# PP_3629, PhnB-like domain-containing protein, Pseudomonas putida

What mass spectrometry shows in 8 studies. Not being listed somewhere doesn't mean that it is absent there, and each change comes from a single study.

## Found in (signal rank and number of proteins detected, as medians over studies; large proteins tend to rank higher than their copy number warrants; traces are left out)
- cultured cells  #1100 of 2100 (7 studies, 820 to 1600)

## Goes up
- Pseudomonas putida KT2440 engineered strain 2595 | 24 h vs 8 h in deepwell plates | 4.4-fold (n=3)
- Pseudomonas putida KT2440 engineered strain 2595 | 48 h vs 8 h in deepwell plates | 4.7-fold (n=3)
- Pseudomonas putida KT2440 engineered strain 2595 | 24 h vs 8 h in tubes | 2.2-fold (n=3)
- Pseudomonas putida KT2440 engineered strain 2595 | 48 h vs 8 h in tubes | 2.5-fold (n=3)
- Pseudomonas putida KT2440 isoprenol-producing CRISPRi strains | CRISPRi of PP_0813, PP_0815, PP_1317 vs control strain | 3.5-fold (n=3)
- Pseudomonas putida KT2440 CRISPRi strains engineered for isoprenol production | CRISPRi PP_0368+PP_0751+PP_0812+PP_0815 vs control strain | 2.5-fold (n=3)
- Pseudomonas putida KT2440 CRISPRi strains engineered for isoprenol production | CRISPRi PP_0368+PP_0812+PP_0813+PP_0815 vs control strain | 2.8-fold (n=3)
- Pseudomonas putida KT2440 CRISPRi strains engineered for isoprenol production | CRISPRi PP_0812+PP_0815+PP_4189 vs control strain | 3.1-fold (n=3)
- Pseudomonas putida KT2440 CRISPRi strains engineered for isoprenol production | CRISPRi PP_0813+PP_0814+PP_0815 vs control strain | 4.1-fold (n=3)
- Pseudomonas putida KT2440 CRISPRi strains engineered for isoprenol production | CRISPRi PP_0814+PP_0815+PP_1506 vs control strain | 3.6-fold (n=3)

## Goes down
- Pseudomonas putida KT2440 CRISPRi strains engineered for isoprenol production | CRISPRi PP_0368+PP_0751+PP_4189 vs control strain | quantified only in control (n=3)
- Pseudomonas putida KT2440 CRISPRi strains engineered for isoprenol production | CRISPRi PP_0368+PP_0812+PP_0814 vs control strain | 3.5-fold (n=3)
- Pseudomonas putida KT2440 cells | 50 uM PQQ vs DMSO, start-phase culture | 1.6-fold (n=4)